# Arabidopsis thaliana Flocculation protein (DUF1296) (At3g07660)

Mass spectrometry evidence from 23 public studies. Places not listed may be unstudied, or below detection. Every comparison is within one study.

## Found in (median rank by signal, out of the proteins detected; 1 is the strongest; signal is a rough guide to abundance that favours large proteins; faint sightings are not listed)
mature pollen — rank 1100 of 3700 (1 study)
cell suspension culture — rank 2100 of 4800 (1 study)
seedling — rank 2300 of 5400 (9 studies, middle half 850 to 2800)
whole plant — rank 2500 of 6500 (3 studies, 1700 to 4100)
leaf epidermis — rank 2200 of 3700 (1 study)
leaf — rank 2200 of 3600 (2 studies, 1600 to 2800)
root — rank 3200 of 7600 (3 studies, 3000 to 3200)
leaf epidermis (Arabidopsis thaliana with Fusarium graminearum) — rank 2400 of 3600 (1 study)
seed — rank 4100 of 7800 (1 study)

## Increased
combined high light and chilling stress (72 h) vs control conditions, in Col-0 — rosette leaves of Arabidopsis thaliana Col-0 plants — 1.5× (n=3)
150 mM NaCl for 2 days vs untreated, in Col-0 — seedlings of Arabidopsis thaliana Col-0 — 1.7× (n=3)

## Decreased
24 h white light vs 0 h (etiolated) — whole seedlings of Arabidopsis thaliana Col-0 grown 3 days in the dark — 1.5× (n=3)
48 h white light vs 0 h (etiolated) — whole seedlings of Arabidopsis thaliana Col-0 grown 3 days in the dark — 2.7× (n=3)
72 h white light vs 0 h (etiolated) — whole seedlings of Arabidopsis thaliana Col-0 grown 3 days in the dark — 1.8× (n=3)
96 h white light vs 0 h (etiolated) — whole seedlings of Arabidopsis thaliana Col-0 grown 3 days in the dark — 1.7× (n=3)
carbon starvation vs control with carbon — Arabidopsis thaliana Col-0 plants — 8.1× (n=4)
nitrogen starvation vs control with nitrogen — Arabidopsis thaliana Col-0 plants — 1.8× (n=4)
carbon starvation vs control with carbon, in atg5 knockout — Arabidopsis thaliana plants — 6.1× (n=4)
nitrogen starvation vs control with nitrogen, in atg5 knockout — Arabidopsis thaliana plants — 1.8× (n=4); this study has 4 more such comparisons

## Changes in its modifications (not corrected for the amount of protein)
S277 phosphorylation (AT3G07660): phosphite vs phosphate-starved — Arabidopsis thaliana suspension cell cultures — 8.2× higher (n=3)
S277 phosphorylation (AT3G07660): phosphate vs phosphite — Arabidopsis thaliana suspension cell cultures — 3.8× lower (n=3)
T262 phosphorylation (AT3G07660): phosphate vs phosphite — Arabidopsis thaliana suspension cell cultures — 5.7× lower (n=3)